# SNRNP70 – U1 small nuclear ribonucleoprotein 70 kDa in Canis lupus

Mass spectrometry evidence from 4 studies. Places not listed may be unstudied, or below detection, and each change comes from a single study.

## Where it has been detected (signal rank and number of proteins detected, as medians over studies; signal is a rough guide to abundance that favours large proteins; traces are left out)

• mammary tumor — no. 510 of 2000 (1 study)
• endothelial colony-forming cells — no. 980 of 7200 (1 study)

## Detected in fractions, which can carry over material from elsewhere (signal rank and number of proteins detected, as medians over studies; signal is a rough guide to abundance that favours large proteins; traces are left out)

• dog uterine stromal cells, extracellular vesicles — no. 640 of 2200 (1 study)
• ileum, mucus — no. 860 of 3100 (1 study)